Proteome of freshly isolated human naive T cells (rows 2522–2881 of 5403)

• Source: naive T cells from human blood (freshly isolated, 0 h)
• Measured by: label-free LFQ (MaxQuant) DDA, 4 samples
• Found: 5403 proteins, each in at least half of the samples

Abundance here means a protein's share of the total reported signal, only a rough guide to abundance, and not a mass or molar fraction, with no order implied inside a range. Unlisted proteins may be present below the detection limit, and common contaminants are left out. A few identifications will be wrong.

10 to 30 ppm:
{"symbol": "A0A1B0GUL7", "protein_name": ""}
{"symbol": "AARS2", "protein_name": "Alanine--tRNA ligase, mitochondrial"}
{"symbol": "ABCF3", "protein_name": "ATP-binding cassette sub-family F member 3"}
{"symbol": "ACAA1", "protein_name": "3-ketoacyl-CoA thiolase, peroxisomal"}
{"symbol": "ACOT13", "protein_name": "Acyl-coenzyme A thioesterase 13"}
{"symbol": "AGAP2", "protein_name": "Arf-GAP with GTPase, ANK repeat and PH domain-containing protein 2"}
{"symbol": "AGO3", "protein_name": "Protein argonaute-3"}
{"symbol": "ALDH1B1", "protein_name": "Aldehyde dehydrogenase X, mitochondrial"}
{"symbol": "ALDH3A2", "protein_name": "Aldehyde dehydrogenase family 3 member A2"}
{"symbol": "AP1S2", "protein_name": "AP-1 complex subunit sigma-2"}
{"symbol": "APIP", "protein_name": "Methylthioribulose-1-phosphate dehydratase"}
{"symbol": "ARFGAP2", "protein_name": "ADP-ribosylation factor GTPase-activating protein 2"}
{"symbol": "ARFGEF2", "protein_name": "Brefeldin A-inhibited guanine nucleotide-exchange protein 2"}
{"symbol": "ARGLU1", "protein_name": "Arginine and glutamate-rich protein 1"}
{"symbol": "ARID1B", "protein_name": "AT-rich interactive domain-containing protein 1B"}
{"symbol": "ARL8B", "protein_name": "ADP-ribosylation factor-like protein 8B"}
{"symbol": "ARMC8", "protein_name": "Armadillo repeat-containing protein 8"}
{"symbol": "ASMTL", "protein_name": "Probable bifunctional dTTP/UTP pyrophosphatase/methyltransferase protein"}
{"symbol": "ASPSCR1", "protein_name": "Tether containing UBX domain for GLUT4"}
{"symbol": "ATE1", "protein_name": "Arginyl-tRNA--protein transferase 1"}
{"symbol": "ATP2A2", "protein_name": "Sarcoplasmic/endoplasmic reticulum calcium ATPase 2"}
{"symbol": "ATP5F1E/ATP5F1EP2", "protein_name": "ATP synthase F(1) complex subunit epsilon, mitochondrial"}
{"symbol": "ATP6V1G1", "protein_name": "V-type proton ATPase subunit G 1"}
{"symbol": "BAG5", "protein_name": "BAG family molecular chaperone regulator 5"}
{"symbol": "BCL9L", "protein_name": "B-cell CLL/lymphoma 9-like protein"}
{"symbol": "BLOC1S1", "protein_name": "Biogenesis of lysosome-related organelles complex 1 subunit 1"}
{"symbol": "BMI1", "protein_name": "Polycomb complex protein BMI-1"}
{"symbol": "BRK1", "protein_name": "Protein BRICK1"}
{"symbol": "BZW2", "protein_name": "eIF5-mimic protein 1"}
{"symbol": "C1QC", "protein_name": "Complement C1q subcomponent subunit C"}
{"symbol": "C1R", "protein_name": "Complement C1r subcomponent"}
{"symbol": "C2CD5", "protein_name": "C2 domain-containing protein 5"}
{"symbol": "CARM1", "protein_name": "Histone-arginine methyltransferase CARM1"}
{"symbol": "CARMIL1", "protein_name": "F-actin-uncapping protein LRRC16A"}
{"symbol": "CASP10", "protein_name": "Caspase-10"}
{"symbol": "CC2D1A", "protein_name": "Coiled-coil and C2 domain-containing protein 1A"}
{"symbol": "CCDC124", "protein_name": "Coiled-coil domain-containing protein 124"}
{"symbol": "CCDC25", "protein_name": "Coiled-coil domain-containing protein 25"}
{"symbol": "CCDC90B", "protein_name": "Coiled-coil domain-containing protein 90B, mitochondrial"}
{"symbol": "CCDC93", "protein_name": "Coiled-coil domain-containing protein 93"}
{"symbol": "CCM2", "protein_name": "Cerebral cavernous malformations 2 protein"}
{"symbol": "CCS", "protein_name": "Copper chaperone for superoxide dismutase"}
{"symbol": "CD2", "protein_name": "T-cell surface antigen CD2"}
{"symbol": "CD2BP2", "protein_name": "CD2 antigen cytoplasmic tail-binding protein 2"}
{"symbol": "CD81", "protein_name": "CD81 antigen"}
{"symbol": "CELF1", "protein_name": "CUGBP Elav-like family member 1"}
{"symbol": "CEP250", "protein_name": "Centrosome-associated protein CEP250"}
{"symbol": "CETP", "protein_name": "Cholesteryl ester transfer protein"}
{"symbol": "CFP", "protein_name": "Properdin"}
{"symbol": "CHLSN", "protein_name": "Protein cholesin"}
{"symbol": "CHMP2A", "protein_name": "Charged multivesicular body protein 2a"}
{"symbol": "CIAO1", "protein_name": "Probable cytosolic iron-sulfur protein assembly protein CIAO1"}
{"symbol": "CISD2", "protein_name": "CDGSH iron-sulfur domain-containing protein 2"}
{"symbol": "CLPP", "protein_name": "ATP-dependent Clp protease proteolytic subunit, mitochondrial"}
{"symbol": "CLTA", "protein_name": "Clathrin light chain A"}
{"symbol": "CNOT2", "protein_name": "CCR4-NOT transcription complex subunit 2"}
{"symbol": "CNOT3", "protein_name": "CCR4-NOT transcription complex subunit 3"}
{"symbol": "COA6", "protein_name": "Cytochrome c oxidase assembly factor 6 homolog"}
{"symbol": "COMMD2", "protein_name": "COMM domain-containing protein 2"}
{"symbol": "COQ5", "protein_name": "2-methoxy-6-polyprenyl-1,4-benzoquinol methylase, mitochondrial"}
{"symbol": "CP", "protein_name": "Ceruloplasmin"}
{"symbol": "CPOX", "protein_name": "Oxygen-dependent coproporphyrinogen-III oxidase, mitochondrial"}
{"symbol": "CPT2", "protein_name": "Carnitine O-palmitoyltransferase 2, mitochondrial"}
{"symbol": "CRAT", "protein_name": "Carnitine O-acetyltransferase"}
{"symbol": "CRYZL1", "protein_name": "Quinone oxidoreductase-like protein 1"}
{"symbol": "CTDSPL2", "protein_name": "CTD small phosphatase-like protein 2"}
{"symbol": "CTSC", "protein_name": "Dipeptidyl peptidase 1"}
{"symbol": "CUTA", "protein_name": "Protein CutA"}
{"symbol": "CYTIP", "protein_name": "Cytohesin-interacting protein"}
{"symbol": "DAP3", "protein_name": "Small ribosomal subunit protein mS29"}
{"symbol": "DCTN3", "protein_name": "Dynactin subunit 3"}
{"symbol": "DCTPP1", "protein_name": "dCTP pyrophosphatase 1"}
{"symbol": "DDAH2", "protein_name": "Putative hydrolase DDAH2"}
{"symbol": "DDX31", "protein_name": "ATP-dependent DNA helicase DDX31"}
{"symbol": "DDX50", "protein_name": "ATP-dependent RNA helicase DDX50"}
{"symbol": "DDX55", "protein_name": "ATP-dependent RNA helicase DDX55"}
{"symbol": "DGLUCY", "protein_name": "D-glutamate cyclase, mitochondrial"}
{"symbol": "DHX36", "protein_name": "ATP-dependent DNA/RNA helicase DHX36"}
{"symbol": "DLGAP4", "protein_name": "Disks large-associated protein 4"}
{"symbol": "DMAP1", "protein_name": "DNA methyltransferase 1-associated protein 1"}
{"symbol": "DNAJB11", "protein_name": "DnaJ homolog subfamily B member 11"}
{"symbol": "DNAJC2", "protein_name": "DnaJ homolog subfamily C member 2"}
{"symbol": "DYNC1LI2", "protein_name": "Cytoplasmic dynein 1 light intermediate chain 2"}
{"symbol": "DYNLRB1", "protein_name": "Dynein light chain roadblock-type 1"}
{"symbol": "DYRK1A", "protein_name": "Dual specificity tyrosine-phosphorylation-regulated kinase 1A"}
{"symbol": "EBP", "protein_name": "3-beta-hydroxysteroid-Delta(8),Delta(7)-isomerase"}
{"symbol": "EDC3", "protein_name": "Enhancer of mRNA-decapping protein 3"}
{"symbol": "EED", "protein_name": "Polycomb protein EED"}
{"symbol": "EHD4", "protein_name": "EH domain-containing protein 4"}
{"symbol": "EIF1AX", "protein_name": "Eukaryotic translation initiation factor 1A, X-chromosomal"}
{"symbol": "EIF2B3", "protein_name": "Translation initiation factor eIF2B subunit gamma"}
{"symbol": "EIF2B4", "protein_name": "Translation initiation factor eIF2B subunit delta"}
{"symbol": "ELMO2", "protein_name": "Engulfment and cell motility protein 2"}
{"symbol": "ENY2", "protein_name": "Transcription and mRNA export factor ENY2"}
{"symbol": "ERCC5", "protein_name": "DNA excision repair protein ERCC-5"}
{"symbol": "EXOC2", "protein_name": "Exocyst complex component 2"}
{"symbol": "EXOC8", "protein_name": "Exocyst complex component 8"}
{"symbol": "EXOSC9", "protein_name": "Exosome complex component RRP45"}
{"symbol": "F12", "protein_name": "Coagulation factor XII"}
{"symbol": "FAF2", "protein_name": "FAS-associated factor 2"}
{"symbol": "FAM3C", "protein_name": "Protein FAM3C"}
{"symbol": "FAM50A", "protein_name": "Protein FAM50A"}
{"symbol": "FKBP11", "protein_name": "Peptidyl-prolyl cis-trans isomerase FKBP11"}
{"symbol": "FNBP4", "protein_name": "Formin-binding protein 4"}
{"symbol": "FYTTD1", "protein_name": "UAP56-interacting factor"}
{"symbol": "GAA", "protein_name": "Lysosomal alpha-glucosidase"}
{"symbol": "GBP4", "protein_name": "Guanylate-binding protein 4"}
{"symbol": "GCC2", "protein_name": "GRIP and coiled-coil domain-containing protein 2"}
{"symbol": "GCHFR", "protein_name": "GTP cyclohydrolase 1 feedback regulatory protein"}
{"symbol": "GCLC", "protein_name": "Glutamate--cysteine ligase catalytic subunit"}
{"symbol": "GGCT", "protein_name": "Gamma-glutamylcyclotransferase"}
{"symbol": "GLOD4", "protein_name": "Glyoxalase domain-containing protein 4"}
{"symbol": "GMEB2", "protein_name": "Glucocorticoid modulatory element-binding protein 2"}
{"symbol": "GNPDA2", "protein_name": "Glucosamine-6-phosphate deaminase 2"}
{"symbol": "GPATCH8", "protein_name": "G patch domain-containing protein 8"}
{"symbol": "GRWD1", "protein_name": "Glutamate-rich WD repeat-containing protein 1"}
{"symbol": "GSK3A", "protein_name": "Glycogen synthase kinase-3 alpha"}
{"symbol": "HIKESHI", "protein_name": "Protein Hikeshi"}
{"symbol": "HRG", "protein_name": "Histidine-rich glycoprotein"}
{"symbol": "HSPA14", "protein_name": "Heat shock 70 kDa protein 14"}
{"symbol": "IDE", "protein_name": "Insulin-degrading enzyme"}
{"symbol": "IFIT1", "protein_name": "Antiviral innate immune response effector IFIT1"}
{"symbol": "IGBP1", "protein_name": "Immunoglobulin-binding protein 1"}
{"symbol": "IGHV3OR16-12", "protein_name": "Immunoglobulin heavy variable 3/OR16-12 (non-functional)"}
{"symbol": "IGKV2-24/IGKV2D-24", "protein_name": "Immunoglobulin kappa variable 2-24"}
{"symbol": "IGLC2/IGLC3/IGLC6", "protein_name": "Immunoglobulin lambda constant 2"}
{"symbol": "IMPDH1", "protein_name": "Inosine-5'-monophosphate dehydrogenase 1"}
{"symbol": "INPP4B", "protein_name": "Inositol polyphosphate 4-phosphatase type II"}
{"symbol": "INTS13", "protein_name": "Integrator complex subunit 13"}
{"symbol": "INTS14", "protein_name": "Integrator complex subunit 14"}
{"symbol": "INTS4", "protein_name": "Integrator complex subunit 4"}
{"symbol": "INTS7", "protein_name": "Integrator complex subunit 7"}
{"symbol": "ISY1", "protein_name": "Pre-mRNA-splicing factor ISY1 homolog"}
{"symbol": "ITPR2", "protein_name": "Inositol 1,4,5-trisphosphate-gated calcium channel ITPR2"}
{"symbol": "ITPR3", "protein_name": "Inositol 1,4,5-trisphosphate-gated calcium channel ITPR3"}
{"symbol": "ITSN2", "protein_name": "Intersectin-2"}
{"symbol": "JCHAIN", "protein_name": "Immunoglobulin J chain"}
{"symbol": "KAT6A", "protein_name": "Histone acetyltransferase KAT6A"}
{"symbol": "KDM1A", "protein_name": "Lysine-specific histone demethylase 1A"}
{"symbol": "KDM3B", "protein_name": "Lysine-specific demethylase 3B"}
{"symbol": "KLKB1", "protein_name": "Plasma kallikrein"}
{"symbol": "LAMTOR3", "protein_name": "Ragulator complex protein LAMTOR3"}
{"symbol": "LANCL2", "protein_name": "LanC-like protein 2"}
{"symbol": "LARP7", "protein_name": "La-related protein 7"}
{"symbol": "LARS2", "protein_name": "Leucine--tRNA ligase, mitochondrial"}
{"symbol": "LIPA", "protein_name": "Lysosomal acid lipase/cholesteryl ester hydrolase"}
{"symbol": "LMF1", "protein_name": "Lipase maturation factor"}
{"symbol": "LRRC59", "protein_name": "Leucine-rich repeat-containing protein 59"}
{"symbol": "LSM1", "protein_name": "U6 snRNA-associated Sm-like protein LSm1"}
{"symbol": "LZTFL1", "protein_name": "Leucine zipper transcription factor-like protein 1"}
{"symbol": "MAD1L1", "protein_name": "Mitotic spindle assembly checkpoint protein MAD1"}
{"symbol": "MAP4K2", "protein_name": "Mitogen-activated protein kinase kinase kinase kinase 2"}
{"symbol": "MAP7D1", "protein_name": "MAP7 domain-containing protein 1"}
{"symbol": "MARCKSL1", "protein_name": "MARCKS-related protein"}
{"symbol": "MAZ", "protein_name": "Myc-associated zinc finger protein"}
{"symbol": "MCM5", "protein_name": "DNA replication licensing factor MCM5"}
{"symbol": "MCU", "protein_name": "Calcium uniporter protein, mitochondrial"}
{"symbol": "MDN1", "protein_name": "Midasin"}
{"symbol": "MEN1", "protein_name": "Menin"}
{"symbol": "MEPCE", "protein_name": "7SK snRNA methylphosphate capping enzyme"}
{"symbol": "MLYCD", "protein_name": "Malonyl-CoA decarboxylase, mitochondrial"}
{"symbol": "MMAA", "protein_name": "Methylmalonic aciduria type A protein, mitochondrial"}
{"symbol": "MORF4L1", "protein_name": "Mortality factor 4-like protein 1"}
{"symbol": "MRPL1", "protein_name": "Large ribosomal subunit protein uL1m"}
{"symbol": "MRPL4", "protein_name": "Large ribosomal subunit protein uL4m"}
{"symbol": "MRPL47", "protein_name": "Large ribosomal subunit protein uL29m"}
{"symbol": "MRPS27", "protein_name": "Small ribosomal subunit protein mS27"}
{"symbol": "MRPS34", "protein_name": "Small ribosomal subunit protein mS34"}
{"symbol": "MSRA", "protein_name": "Mitochondrial peptide methionine sulfoxide reductase"}
{"symbol": "MTM1", "protein_name": "Myotubularin"}
{"symbol": "NADK2", "protein_name": "NAD kinase 2, mitochondrial"}
{"symbol": "NBAS", "protein_name": "NBAS subunit of NRZ tethering complex"}
{"symbol": "NBN", "protein_name": "Nibrin"}
{"symbol": "NDUFB1", "protein_name": "NADH dehydrogenase [ubiquinone] 1 beta subcomplex subunit 1"}
{"symbol": "NDUFB7", "protein_name": "NADH dehydrogenase [ubiquinone] 1 beta subcomplex subunit 7"}
{"symbol": "NFATC1", "protein_name": "Nuclear factor of activated T-cells, cytoplasmic 1"}
{"symbol": "NFYC", "protein_name": "Nuclear transcription factor Y subunit gamma"}
{"symbol": "NKRF", "protein_name": "NF-kappa-B-repressing factor"}
{"symbol": "NLE1", "protein_name": "Notchless protein homolog 1"}
{"symbol": "NLRC3", "protein_name": "NLR family CARD domain-containing protein 3"}
{"symbol": "NMI", "protein_name": "N-myc-interactor"}
{"symbol": "NOC3L", "protein_name": "Nucleolar complex protein 3 homolog"}
{"symbol": "NOP9", "protein_name": "Nucleolar protein 9"}
{"symbol": "NR2C2", "protein_name": "Nuclear receptor subfamily 2 group C member 2"}
{"symbol": "NR3C1", "protein_name": "Glucocorticoid receptor"}
{"symbol": "NT5C2", "protein_name": "Cytosolic purine 5'-nucleotidase"}
{"symbol": "NT5C3A", "protein_name": "Cytosolic 5'-nucleotidase 3A"}
{"symbol": "NUB1", "protein_name": "NEDD8 ultimate buster 1"}
{"symbol": "NUCB2", "protein_name": "Nucleobindin-2"}
{"symbol": "NUP188", "protein_name": "Nucleoporin NUP188"}
{"symbol": "NUP37", "protein_name": "Nucleoporin Nup37"}
{"symbol": "NUP43", "protein_name": "Nucleoporin Nup43"}
{"symbol": "NUP58", "protein_name": "Nucleoporin p58/p45"}
{"symbol": "ORC4", "protein_name": "Origin recognition complex subunit 4"}
{"symbol": "OTULIN", "protein_name": "Ubiquitin thioesterase otulin"}
{"symbol": "OXSM", "protein_name": "3-oxoacyl-[acyl-carrier-protein] synthase, mitochondrial"}
{"symbol": "PAF1", "protein_name": "RNA polymerase II-associated factor 1 homolog"}
{"symbol": "PAG1", "protein_name": "Phosphoprotein associated with glycosphingolipid-enriched microdomains 1"}
{"symbol": "PARP9", "protein_name": "Protein mono-ADP-ribosyltransferase PARP9"}
{"symbol": "PCCA", "protein_name": "Propionyl-CoA carboxylase alpha chain, mitochondrial"}
{"symbol": "PCCB", "protein_name": "Propionyl-CoA carboxylase beta chain, mitochondrial"}
{"symbol": "PCF11", "protein_name": "Pre-mRNA cleavage complex 2 protein Pcf11"}
{"symbol": "PCID2", "protein_name": "PCI domain-containing protein 2"}
{"symbol": "PCNT", "protein_name": "Pericentrin"}
{"symbol": "PCYOX1L", "protein_name": "Prenylcysteine oxidase 1-like"}
{"symbol": "PDHX", "protein_name": "Pyruvate dehydrogenase protein X component, mitochondrial"}
{"symbol": "PDPK1/PDPK2P", "protein_name": "3-phosphoinositide-dependent protein kinase 1"}
{"symbol": "PFN2", "protein_name": "Profilin"}
{"symbol": "PGAM5", "protein_name": "Serine/threonine-protein phosphatase PGAM5, mitochondrial"}
{"symbol": "PGP", "protein_name": "Glycerol-3-phosphate phosphatase"}
{"symbol": "PGRMC1", "protein_name": "Membrane-associated progesterone receptor component 1"}
{"symbol": "PIK3CA", "protein_name": "Phosphatidylinositol 4,5-bisphosphate 3-kinase catalytic subunit alpha isoform"}
{"symbol": "PIP4K2B", "protein_name": "Phosphatidylinositol 5-phosphate 4-kinase type-2 beta"}
{"symbol": "PIP4K2C", "protein_name": "Phosphatidylinositol 5-phosphate 4-kinase type-2 gamma"}
{"symbol": "PLCL2", "protein_name": "Inactive phospholipase C-like protein 2"}
{"symbol": "PLEKHA1", "protein_name": "Pleckstrin homology domain-containing family A member 1"}
{"symbol": "PLEKHF1", "protein_name": "Pleckstrin homology domain-containing family F member 1"}
{"symbol": "PLP2", "protein_name": "Proteolipid protein 2"}
{"symbol": "POLB", "protein_name": "DNA polymerase beta"}
{"symbol": "POLR1A", "protein_name": "DNA-directed RNA polymerase I subunit RPA1"}
{"symbol": "POLR2J/POLR2J2/POLR2J3", "protein_name": "DNA-directed RNA polymerase II subunit RPB11-a"}
{"symbol": "POP1", "protein_name": "Ribonucleases P/MRP protein subunit POP1"}
{"symbol": "PPP2CA", "protein_name": "Serine/threonine-protein phosphatase 2A catalytic subunit alpha isoform"}
{"symbol": "PPP3CA", "protein_name": "Protein phosphatase 3 catalytic subunit alpha"}
{"symbol": "PPP3CC", "protein_name": "Serine/threonine-protein phosphatase 2B catalytic subunit gamma isoform"}
{"symbol": "PPP6R2", "protein_name": "Serine/threonine-protein phosphatase 6 regulatory subunit 2"}
{"symbol": "PQBP1", "protein_name": "Polyglutamine-binding protein 1"}
{"symbol": "PRCP", "protein_name": "Lysosomal Pro-X carboxypeptidase"}
{"symbol": "PREB", "protein_name": "Guanine nucleotide-exchange factor SEC12"}
{"symbol": "PRPF39", "protein_name": "Pre-mRNA-processing factor 39"}
{"symbol": "PRRC2A", "protein_name": "Protein PRRC2A"}
{"symbol": "PRUNE1", "protein_name": "Exopolyphosphatase PRUNE1"}
{"symbol": "PTCD3", "protein_name": "Small ribosomal subunit protein mS39"}
{"symbol": "PTP4A2", "protein_name": "Protein tyrosine phosphatase type IVA 2"}
{"symbol": "PTPN23", "protein_name": "Tyrosine-protein phosphatase non-receptor type 23"}
{"symbol": "PURB", "protein_name": "Transcriptional regulator protein Pur-beta"}
{"symbol": "PWP1", "protein_name": "Periodic tryptophan protein 1 homolog"}
{"symbol": "PYHIN1", "protein_name": "Pyrin and HIN domain-containing protein 1"}
{"symbol": "QNG1", "protein_name": "Queuosine 5'-phosphate N-glycosylase/hydrolase"}
{"symbol": "RAB22A", "protein_name": "Ras-related protein Rab-22A"}
{"symbol": "RAB27A", "protein_name": "Ras-related protein Rab-27A"}
{"symbol": "RABEP1", "protein_name": "Rab GTPase-binding effector protein 1"}
{"symbol": "RBBP6", "protein_name": "E3 ubiquitin-protein ligase RBBP6"}
{"symbol": "RBCK1", "protein_name": "RanBP-type and C3HC4-type zinc finger-containing protein 1"}
{"symbol": "RBM28", "protein_name": "RNA-binding protein 28"}
{"symbol": "RBP4", "protein_name": "Retinol-binding protein 4"}
{"symbol": "RFC1", "protein_name": "Replication factor C subunit 1"}
{"symbol": "RFC2", "protein_name": "Replication factor C subunit 2"}
{"symbol": "RFTN1", "protein_name": "Raftlin"}
{"symbol": "RFX1", "protein_name": "MHC class II regulatory factor RFX1"}
{"symbol": "RHOT1", "protein_name": "Mitochondrial Rho GTPase 1"}
{"symbol": "RHOT2", "protein_name": "Mitochondrial Rho GTPase 2"}
{"symbol": "RIOX1", "protein_name": "Ribosomal oxygenase 1"}
{"symbol": "RMDN1", "protein_name": "Regulator of microtubule dynamics protein 1"}
{"symbol": "RNF20", "protein_name": "E3 ubiquitin-protein ligase BRE1A"}
{"symbol": "RPE", "protein_name": "Ribulose-phosphate 3-epimerase"}
{"symbol": "RPF2", "protein_name": "Ribosome production factor 2 homolog"}
{"symbol": "RPL26L1", "protein_name": "Ribosomal protein uL24-like"}
{"symbol": "RPS4Y1", "protein_name": "Small ribosomal subunit protein eS4, Y isoform 1"}
{"symbol": "RRP7A", "protein_name": "Ribosomal RNA-processing protein 7 homolog A"}
{"symbol": "RRP8", "protein_name": "Ribosomal RNA-processing protein 8"}
{"symbol": "RRS1", "protein_name": "Ribosome biogenesis regulatory protein homolog"}
{"symbol": "RSF1", "protein_name": "Remodeling and spacing factor 1"}
{"symbol": "RTN4", "protein_name": "Reticulon-4"}
{"symbol": "SBNO1", "protein_name": "Protein strawberry notch homolog 1"}
{"symbol": "SCAF1", "protein_name": "Splicing factor, arginine/serine-rich 19"}
{"symbol": "SCAF11", "protein_name": "Protein SCAF11"}
{"symbol": "SDAD1", "protein_name": "Protein SDA1 homolog"}
{"symbol": "SDHC", "protein_name": "Succinate dehydrogenase cytochrome b560 subunit, mitochondrial"}
{"symbol": "SDR39U1", "protein_name": "Epimerase family protein SDR39U1"}
{"symbol": "SEC14L2", "protein_name": "SEC14-like protein 2"}
{"symbol": "SEC62", "protein_name": "Translocation protein SEC62"}
{"symbol": "SELENOF", "protein_name": "Selenoprotein F"}
{"symbol": "SEPHS2", "protein_name": "Selenide, water dikinase 2"}
{"symbol": "SERPINB8", "protein_name": "Serpin B8"}
{"symbol": "SERPING1", "protein_name": "Plasma protease C1 inhibitor"}
{"symbol": "SH3GL1", "protein_name": "Endophilin-A2"}
{"symbol": "SHC1", "protein_name": "SHC-transforming protein 1"}
{"symbol": "SHPK", "protein_name": "Sedoheptulokinase"}
{"symbol": "SLC25A22", "protein_name": "Mitochondrial glutamate carrier 1"}
{"symbol": "SLC4A1AP", "protein_name": "Kanadaptin"}
{"symbol": "SMAD2", "protein_name": "Mothers against decapentaplegic homolog 2"}
{"symbol": "SMAD4", "protein_name": "Mothers against decapentaplegic homolog 4"}
{"symbol": "SMARCC1", "protein_name": "SWI/SNF complex subunit SMARCC1"}
{"symbol": "SMPD4", "protein_name": ""}
{"symbol": "SMYD5", "protein_name": "Protein-lysine N-trimethyltransferase SMYD5"}
{"symbol": "SNAP23", "protein_name": "Synaptosomal-associated protein 23"}
{"symbol": "SP1", "protein_name": "Transcription factor Sp1"}
{"symbol": "SP110", "protein_name": "Sp110 nuclear body protein"}
{"symbol": "SP3", "protein_name": "Transcription factor Sp3"}
{"symbol": "SPAG9", "protein_name": "C-Jun-amino-terminal kinase-interacting protein 4"}
{"symbol": "SPATA13", "protein_name": "Spermatogenesis-associated protein 13"}
{"symbol": "SRP19", "protein_name": "Signal recognition particle 19 kDa protein"}
{"symbol": "SRSF4", "protein_name": "Serine/arginine-rich splicing factor 4"}
{"symbol": "SSU72", "protein_name": "RNA polymerase II subunit A C-terminal domain phosphatase SSU72"}
{"symbol": "STAT2", "protein_name": "Signal transducer and activator of transcription 2"}
{"symbol": "STK39", "protein_name": "STE20/SPS1-related proline-alanine-rich protein kinase"}
{"symbol": "STT3B", "protein_name": "Dolichyl-diphosphooligosaccharide--protein glycosyltransferase subunit STT3B"}
{"symbol": "STX4", "protein_name": "Syntaxin-4"}
{"symbol": "SYNRG", "protein_name": "Synergin gamma"}
{"symbol": "TATDN2", "protein_name": "3'-5' RNA nuclease TATDN2"}
{"symbol": "TBC1D1", "protein_name": "TBC1 domain family member 1"}
{"symbol": "TBC1D5", "protein_name": "TBC1 domain family member 5"}
{"symbol": "THEMIS2", "protein_name": "Protein THEMIS2"}
{"symbol": "THOC7", "protein_name": "THO complex subunit 7"}
{"symbol": "TIMM10", "protein_name": "Mitochondrial import inner membrane translocase subunit Tim10"}
{"symbol": "TLE5", "protein_name": "TLE family member 5"}
{"symbol": "TMED5", "protein_name": "Transmembrane emp24 domain-containing protein 5"}
{"symbol": "TMED7", "protein_name": "Transmembrane emp24 domain-containing protein 7"}
{"symbol": "TNFAIP3", "protein_name": "Tumor necrosis factor alpha-induced protein 3"}
{"symbol": "TOM1", "protein_name": "Target of Myb1 membrane trafficking protein"}
{"symbol": "TOMM22", "protein_name": "Mitochondrial import receptor subunit TOM22 homolog"}
{"symbol": "TRANK1", "protein_name": "TPR and ankyrin repeat-containing protein 1"}
{"symbol": "TRAPPC1", "protein_name": "Trafficking protein particle complex subunit 1"}
{"symbol": "TRAPPC3", "protein_name": "Trafficking protein particle complex subunit 3"}
{"symbol": "TRAPPC4", "protein_name": "Trafficking protein particle complex subunit 4"}
{"symbol": "TRAPPC9", "protein_name": "Trafficking protein particle complex subunit 9"}
{"symbol": "TRAT1", "protein_name": "T-cell receptor-associated transmembrane adapter 1"}
{"symbol": "TRIM65", "protein_name": "E3 ubiquitin-protein ligase TRIM65"}
{"symbol": "TRPV2", "protein_name": "Transient receptor potential cation channel subfamily V member 2"}
{"symbol": "TSG101", "protein_name": "Tumor susceptibility gene 101 protein"}
{"symbol": "TUBGCP2", "protein_name": "Gamma-tubulin complex component 2"}
{"symbol": "TWF1", "protein_name": "Twinfilin-1"}
{"symbol": "TXNL4A", "protein_name": "Thioredoxin-like protein 4A"}
{"symbol": "TXNRD2", "protein_name": "Thioredoxin reductase 2, mitochondrial"}
{"symbol": "UBE2G1", "protein_name": "Ubiquitin-conjugating enzyme E2 G1"}
{"symbol": "UBE3C", "protein_name": "Ubiquitin-protein ligase E3C"}
{"symbol": "UBR5", "protein_name": "E3 ubiquitin-protein ligase UBR5"}
{"symbol": "UBXN7", "protein_name": "UBX domain-containing protein 7"}
{"symbol": "UIMC1", "protein_name": "BRCA1-A complex subunit RAP80"}
{"symbol": "UQCR10", "protein_name": "Cytochrome b-c1 complex subunit 9"}
{"symbol": "UROD", "protein_name": "Uroporphyrinogen decarboxylase"}
{"symbol": "USP3", "protein_name": "Ubiquitin carboxyl-terminal hydrolase 3"}
{"symbol": "UTP23", "protein_name": "rRNA-processing protein UTP23 homolog"}
{"symbol": "UTP4", "protein_name": "U3 small nucleolar RNA-associated protein 4 homolog"}
{"symbol": "VAPB", "protein_name": "Vesicle-associated membrane protein-associated protein B/C"}
{"symbol": "VPS51", "protein_name": "Vacuolar protein sorting-associated protein 51 homolog"}
{"symbol": "VPS52", "protein_name": "Vacuolar protein sorting-associated protein 52 homolog"}
{"symbol": "VPS8", "protein_name": "Vacuolar protein sorting-associated protein 8 homolog"}
{"symbol": "VRK3", "protein_name": "Serine/threonine-protein kinase VRK3"}
{"symbol": "WASHC4", "protein_name": "WASH complex subunit 4"}
{"symbol": "WDR70", "protein_name": "WD repeat-containing protein 70"}
{"symbol": "WDR74", "protein_name": "WD repeat-containing protein 74"}
{"symbol": "WDR89", "protein_name": "WD repeat-containing protein 89"}
{"symbol": "WIPI2", "protein_name": "WD repeat domain phosphoinositide-interacting protein 2"}
{"symbol": "WRNIP1", "protein_name": "ATPase WRNIP1"}
{"symbol": "WTAP", "protein_name": "Pre-mRNA-splicing regulator WTAP"}
{"symbol": "YARS2", "protein_name": "Tyrosine--tRNA ligase, mitochondrial"}
{"symbol": "YDJC", "protein_name": "Carbohydrate deacetylase"}
{"symbol": "YTHDC2", "protein_name": "3'-5' RNA helicase YTHDC2"}
{"symbol": "YTHDF2", "protein_name": "YTH domain-containing family protein 2"}
{"symbol": "ZC3H12D", "protein_name": "Probable ribonuclease ZC3H12D"}
{"symbol": "ZC3H13", "protein_name": "Zinc finger CCCH domain-containing protein 13"}
{"symbol": "ZC3HC1", "protein_name": "Zinc finger C3HC-type protein 1"}
{"symbol": "ZNF143", "protein_name": "Zinc finger protein 143"}
{"symbol": "ZNF148", "protein_name": "Zinc finger protein 148"}
{"symbol": "ZNF276", "protein_name": "Zinc finger protein 276"}
{"symbol": "ZNF384", "protein_name": "Zinc finger protein 384"}
{"symbol": "ZNF787", "protein_name": "Zinc finger protein 787"}
{"symbol": "ZNF830", "protein_name": "Zinc finger protein 830"}